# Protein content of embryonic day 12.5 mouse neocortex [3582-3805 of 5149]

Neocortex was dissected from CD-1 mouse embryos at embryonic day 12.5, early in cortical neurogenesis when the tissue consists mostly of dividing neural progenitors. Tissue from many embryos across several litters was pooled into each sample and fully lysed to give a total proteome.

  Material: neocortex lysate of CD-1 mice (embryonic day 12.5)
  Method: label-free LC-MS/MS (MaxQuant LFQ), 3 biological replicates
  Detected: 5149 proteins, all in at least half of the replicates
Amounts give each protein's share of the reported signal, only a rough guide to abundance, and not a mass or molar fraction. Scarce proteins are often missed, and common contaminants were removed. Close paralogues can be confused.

Tmx4 (Thioredoxin-related transmembrane protein 4): 17 ppm; Csrp1 (Cysteine and glycine-rich protein 1): 17 ppm; Tnik (Traf2 and NCK-interacting protein kinase): 17 ppm; Rab30 (Ras-related protein Rab-30): 17 ppm; Insr (Insulin receptor): 17 ppm; Kdm4a (Lysine-specific demethylase 4A): 17 ppm; Brms1l (Breast cancer metastasis-suppressor 1-like protein): 17 ppm; Kifap3 (Kinesin-associated protein 3): 17 ppm; Ppp4r3b (Serine/threonine-protein phosphatase 4 regulatory subunit 3B): 17 ppm; Egln1 (Egl nine homolog 1): 17 ppm; Znf318 (Zinc finger protein 318): 17 ppm; Rab39b (Ras-related protein Rab-39B): 17 ppm; Gpx7 (Glutathione peroxidase 7): 17 ppm; Rrp1 (Ribosomal RNA processing protein 1 homolog A): 17 ppm; Cetn3 (Centrin-3): 17 ppm; Nol10 (Nucleolar protein 10): 17 ppm; Ankrd28 (Serine/threonine-protein phosphatase 6 regulatory ankyrin repeat subunit A): 17 ppm; Dna2 (DNA replication ATP-dependent helicase/nuclease DNA2): 17 ppm; Aftph (Aftiphilin): 17 ppm; Armc1 (Armadillo repeat-containing protein 1): 17 ppm; Ndufb7 (NADH dehydrogenase [ubiquinone] 1 beta subcomplex subunit 7): 17 ppm; Appl2 (DCC-interacting protein 13-beta): 17 ppm; Klhl9 (Kelch-like protein 9): 17 ppm; Arhgap32 (Rho GTPase-activating protein 32): 17 ppm.
Cmip (C-Maf-inducing protein): 16 ppm; Inpp1 (Inositol polyphosphate 1-phosphatase): 16 ppm; Spice1 (Spindle and centriole-associated protein 1): 16 ppm; Utrn (Utrophin): 16 ppm; Cnot11 (CCR4-NOT transcription complex subunit 11): 16 ppm; Ikbkg (NF-kappa-B essential modulator): 16 ppm; Tbc1d24 (TBC1 domain family member 24): 16 ppm; Pmpca (Mitochondrial-processing peptidase subunit alpha): 16 ppm; Ldah (Lipid droplet-associated hydrolase): 16 ppm; Taf6 (Transcription initiation factor TFIID subunit 6): 16 ppm; Carnmt1 (Carnosine N-methyltransferase): 16 ppm; Tut1 (Speckle targeted PIP5K1A-regulated poly(A) polymerase): 16 ppm; Ift27 (Intraflagellar transport protein 27 homolog): 16 ppm; Rhog (Rho-related GTP-binding protein RhoG): 16 ppm; Gmppa (Mannose-1-phosphate guanylyltransferase regulatory subunit alpha): 16 ppm; Eif1a (Eukaryotic translation initiation factor 1A): 16 ppm; Arl15 (ADP-ribosylation factor-like protein 15): 16 ppm; Ppt2 (Lysosomal thioesterase PPT2): 16 ppm; Erlin1 (Erlin-1): 16 ppm; Trappc2b (Trafficking protein particle complex 2B): 16 ppm; Eya3 (Protein phosphatase EYA3): 16 ppm; Atp6v1d (V-type proton ATPase subunit D): 16 ppm; Pir (Pirin): 16 ppm; Trim3 (Tripartite motif-containing protein 3): 16 ppm.
Ube2h (Ubiquitin-conjugating enzyme E2 H): 16 ppm; Slc27a1 (Long-chain fatty acid transport protein 1): 16 ppm; Fam110a (Protein FAM110A): 16 ppm; Trappc6b (Trafficking protein particle complex subunit 6B): 16 ppm; Mov10 (Putative helicase MOV-10): 16 ppm; Itch (E3 ubiquitin-protein ligase Itchy): 16 ppm; Gpatch11 (G patch domain-containing protein 11): 16 ppm; Fchsd2 (F-BAR and double SH3 domains protein 2): 16 ppm; Ciz1 (CDKN1A interacting zinc finger protein 1): 16 ppm; Celf3 (CUGBP Elav-like family member 3): 16 ppm; Eef1akmt1 (EEF1A lysine methyltransferase 1): 16 ppm; Pik3ca (Phosphatidylinositol 4,5-bisphosphate 3-kinase catalytic subunit alpha isoform): 16 ppm; Scamp1 (Secretory carrier-associated membrane protein 1): 16 ppm; Cbx8 (Chromobox protein homolog 8): 16 ppm; Ppfia1 (Ppfia1 protein): 16 ppm; Wdr45b (WD repeat domain phosphoinositide-interacting protein 3): 16 ppm; Dhrs7b (Dehydrogenase/reductase SDR family member 7B): 16 ppm; Myl12a (Myosin, light chain 12A, regulatory, non-sarcomeric): 16 ppm; Rnaset2b/Rnaset2a (Ribonuclease T2-B): 16 ppm; Cks2 (Cyclin-dependent kinases regulatory subunit 2): 16 ppm; Bub1 (Mitotic checkpoint serine/threonine-protein kinase BUB1): 16 ppm; Patl1 (Protein PAT1 homolog 1): 16 ppm; Hars2 (Histidine--tRNA ligase, mitochondrial): 16 ppm; Dcaf13 (DDB1- and CUL4-associated factor 13): 16 ppm.
Wdr7 (WD repeat-containing protein 7): 16 ppm; Katnb1 (Katanin p80 WD40 repeat-containing subunit B1): 16 ppm; Tmx3 (Protein disulfide-isomerase TMX3): 16 ppm; Glcci1 (Glucocorticoid-induced transcript 1 protein): 16 ppm; Znf532 (Zinc finger protein 532): 16 ppm; Numbl (Numb-like protein): 16 ppm; Ascc3 (Activating signal cointegrator 1 complex subunit 3): 16 ppm; Mis12 (Protein MIS12 homolog): 16 ppm; Nfs1 (Cysteine desulfurase): 16 ppm; Ndel1 (Nuclear distribution protein nudE-like 1): 16 ppm; Tma16 (Translation machinery-associated protein 16): 16 ppm; Dad1 (Dolichyl-diphosphooligosaccharide--protein glycosyltransferase subunit DAD1): 16 ppm; Mrpl24 (Large ribosomal subunit protein uL24m): 16 ppm; Itpr1 (Inositol 1,4,5-trisphosphate-gated calcium channel ITPR1): 16 ppm; Med15 (Mediator of RNA polymerase II transcription subunit 15): 16 ppm; Trmt61a (tRNA (adenine(58)-N(1))-methyltransferase catalytic subunit TRMT61A): 16 ppm; Dnajc6 (Auxilin): 16 ppm; Ttc38 (Tetratricopeptide repeat protein 38): 16 ppm; Ngly1 (Peptide-N(4)-(N-acetyl-beta-glucosaminyl)asparagine amidase): 16 ppm; Wdr45 (WD repeat domain phosphoinositide-interacting protein 4): 16 ppm; Lrrc58 (Leucine-rich repeat-containing protein 58): 16 ppm; Rsl24d1 (Probable ribosome biogenesis protein RLP24): 16 ppm; Ndufab1 (Acyl carrier protein, mitochondrial): 16 ppm; Nkrf (NF-kappa-B-repressing factor): 16 ppm.
Snap23 (Synaptosomal-associated protein 23): 16 ppm; Rassf2 (Ras association domain-containing protein 2): 16 ppm; Brap (BRCA1-associated protein): 16 ppm; Echdc1 (Ethylmalonyl-CoA decarboxylase): 16 ppm; Pikfyve (1-phosphatidylinositol 3-phosphate 5-kinase): 16 ppm; Tfdp1 (Transcription factor Dp-1): 16 ppm; Nkiras2 (NF-kappa-B inhibitor-interacting Ras-like protein 2): 16 ppm; Emsy (BRCA2-interacting transcriptional repressor EMSY): 16 ppm; Ocrl (Inositol polyphosphate 5-phosphatase OCRL): 16 ppm; Oxr1 (Oxidation resistance protein 1): 16 ppm; Lmo3 (LIM domain only protein 3): 16 ppm; Apom (Apolipoprotein M): 16 ppm; Dohh (Deoxyhypusine hydroxylase): 16 ppm; Brsk1 (Serine/threonine-protein kinase BRSK1): 16 ppm; Lrch3 (DISP complex protein LRCH3): 16 ppm; Vps26c (Vacuolar protein sorting-associated protein 26C): 16 ppm; Npepl1 (Probable aminopeptidase NPEPL1): 16 ppm; Mark3 (MAP/microtubule affinity-regulating kinase 3): 16 ppm; Tarbp2 (RISC-loading complex subunit TARBP2): 16 ppm; Ttf2 (Transcription termination factor 2): 16 ppm; Med25 (Mediator of RNA polymerase II transcription subunit 25): 16 ppm; Xpr1 (Solute carrier family 53 member 1): 15 ppm; Ahsg (Alpha-2-HS-glycoprotein): 15 ppm; Trip10 (Cdc42-interacting protein 4): 15 ppm.
Armcx3 (Armadillo repeat-containing X-linked protein 3): 15 ppm; Samm50 (Sorting and assembly machinery component 50 homolog): 15 ppm; Camk2d (Calcium/calmodulin-dependent protein kinase type II subunit delta): 15 ppm; Dock3 (Dedicator of cyto-kinesis 3): 15 ppm; Slitrk1 (SLIT and NTRK-like protein 1): 15 ppm; Arhgef40 (Rho guanine nucleotide exchange factor 40): 15 ppm; Arb2a (Cotranscriptional regulator ARB2A): 15 ppm; Fbxw11 (F-box/WD repeat-containing protein 11): 15 ppm; Mea1 (Male-enhanced antigen 1): 15 ppm; Mrps2 (Small ribosomal subunit protein uS2m): 15 ppm; Cuedc2 (CUE domain-containing protein 2): 15 ppm; Tigar (Fructose-2,6-bisphosphatase TIGAR): 15 ppm; Nlgn3 (Neuroligin-3): 15 ppm; Exosc2 (Exosome complex component RRP4): 15 ppm; Polr3c (DNA-directed RNA polymerase III subunit RPC3): 15 ppm; Ndufa2 (NADH dehydrogenase [ubiquinone] 1 alpha subcomplex subunit 2): 15 ppm; Cog4 (Conserved oligomeric Golgi complex subunit 4): 15 ppm; Ankle2 (Ankyrin repeat and LEM domain-containing protein 2): 15 ppm; Mrpl40 (Large ribosomal subunit protein mL40): 15 ppm; Naa11 (N-alpha-acetyltransferase 11): 15 ppm; Cpped1 (Serine/threonine-protein phosphatase CPPED1): 15 ppm; Klhl7 (Kelch-like protein 7): 15 ppm; Ascc1 (Activating signal cointegrator 1 complex subunit 1): 15 ppm; Commd8 (COMM domain-containing protein 8): 15 ppm.
Ythdc2 (3'-5' RNA helicase YTHDC2): 15 ppm; Golm1 (Golgi membrane protein 1): 15 ppm; Arhgap17 (Rho GTPase-activating protein 17): 15 ppm; Scly (Selenocysteine lyase): 15 ppm; Plbd2 (Putative phospholipase B-like 2): 15 ppm; Tada1 (Transcriptional adapter 1): 15 ppm; Pdlim7 (PDZ and LIM domain protein 7): 15 ppm; Clcn3 (H(+)/Cl(-) exchange transporter 3): 15 ppm; Chka (Choline kinase alpha): 15 ppm; Rab9a (Ras-related protein Rab-9A): 15 ppm; Flot1 (Flotillin-1): 15 ppm; Nipsnap3b (Protein NipSnap homolog 3B): 15 ppm; Utp20 (Small subunit processome component 20 homolog): 15 ppm; Traf2 (TNF receptor-associated factor 2): 15 ppm; Rai1 (Retinoic acid-induced protein 1): 15 ppm; Babam1 (BRISC and BRCA1-A complex member 1): 15 ppm; Ammecr1l (AMMECR1-like protein): 15 ppm; Cnrip1 (CB1 cannabinoid receptor-interacting protein 1): 15 ppm; Rnf123 (E3 ubiquitin-protein ligase RNF123): 15 ppm; Trappc12 (Trafficking protein particle complex subunit 12): 15 ppm; Gaa (Lysosomal alpha-glucosidase): 15 ppm; Adgrg1 (Adhesion G-protein coupled receptor G1): 15 ppm; Ift81 (Intraflagellar transport protein 81 homolog): 15 ppm; Hdac5 (Histone deacetylase 5): 15 ppm.
Enc1 (Ectoderm-neural cortex protein 1): 15 ppm; Clpx (ATP-dependent clpX-like chaperone, mitochondrial): 15 ppm; Chm (Rab proteins geranylgeranyltransferase component A 1): 15 ppm; Pphln1 (Periphilin-1): 15 ppm; Tnrc6c (Trinucleotide repeat-containing gene 6C protein): 15 ppm; Casc3 (Protein CASC3): 15 ppm; Hm13 (Signal peptide peptidase): 15 ppm; Dmrta2 (Doublesex- and mab-3-related transcription factor A2): 15 ppm; Mtmr7 (Phosphatidylinositol-3-phosphate phosphatase MTMR7): 15 ppm; Jam3 (Junctional adhesion molecule C): 15 ppm; Yeats4 (YEATS domain-containing protein 4): 15 ppm; Katnal1 (Katanin p60 ATPase-containing subunit A-like 1): 15 ppm; Sbf2 (Myotubularin-related protein 13): 15 ppm; Med20 (Mediator of RNA polymerase II transcription subunit 20): 15 ppm; Znf423 (Zinc finger protein 423): 15 ppm; Yrdc (Threonylcarbamoyl-AMP synthase): 15 ppm; Csnk1d (Casein kinase I isoform delta): 15 ppm; Reln (Reelin): 15 ppm; Nbn (Nibrin): 15 ppm; Nfatc2ip (NFATC2-interacting protein): 15 ppm; Etv6 (Transcription factor ETV6): 15 ppm; Unk (RING finger protein unkempt homolog): 15 ppm; Pkia (cAMP-dependent protein kinase inhibitor alpha): 15 ppm; Ambp (Protein AMBP): 15 ppm.
Brsk2 (BR serine/threonine kinase 2): 15 ppm; Zeb1 (Zinc finger E-box-binding homeobox 1): 15 ppm; Pde5a (cGMP-specific 3',5'-cyclic phosphodiesterase): 15 ppm; Wdr54 (WD repeat-containing protein 54): 15 ppm; Fibp (Acidic fibroblast growth factor intracellular-binding protein): 15 ppm; Dctn6 (Dynactin subunit 6): 15 ppm; Vamp7 (Vesicle-associated membrane protein 7): 15 ppm; Lipe (Hormone-sensitive lipase): 15 ppm; Clp1 (Polyribonucleotide 5'-hydroxyl-kinase Clp1): 15 ppm; Maea (E3 ubiquitin-protein transferase MAEA): 15 ppm; Eipr1 (EARP and GARP complex-interacting protein 1): 15 ppm; Ermp1 (Endoplasmic reticulum metallopeptidase 1): 15 ppm; Oplah (5-oxoprolinase): 15 ppm; Plk1 (Serine/threonine-protein kinase PLK1): 15 ppm; Ecd (Protein ecdysoneless homolog): 15 ppm; Pcyox1 (Prenylcysteine oxidase 1): 15 ppm; Tbc1d23 (TBC1 domain family member 23): 15 ppm; Fbxo3 (F-box only protein 3): 15 ppm; Mettl26 (Methyltransferase-like 26): 15 ppm; Ppp2r2d (Serine/threonine-protein phosphatase 2A 55 kDa regulatory subunit B delta isoform): 15 ppm; Usp28 (Ubiquitin carboxyl-terminal hydrolase 28): 15 ppm; Ptpn2 (Tyrosine-protein phosphatase non-receptor type 2): 15 ppm; Smyd3 (Histone-lysine N-methyltransferase SMYD3): 15 ppm; Acbd5 (Acyl-CoA-binding domain-containing protein 5): 15 ppm.
Rabl2 (Rab-like protein 2A): 15 ppm; Map2k7 (Dual specificity mitogen-activated protein kinase kinase 7): 15 ppm; Ube2a (Ubiquitin-conjugating enzyme E2 A): 14 ppm; Ndn (Necdin): 14 ppm; Krr1 (KRR1 small subunit processome component homolog): 14 ppm; Pgm2l1 (Glucose 1,6-bisphosphate synthase): 14 ppm; Prps1l1 (ribose-phosphate diphosphokinase): 14 ppm; Tbck (TBC domain-containing protein kinase-like protein): 14 ppm.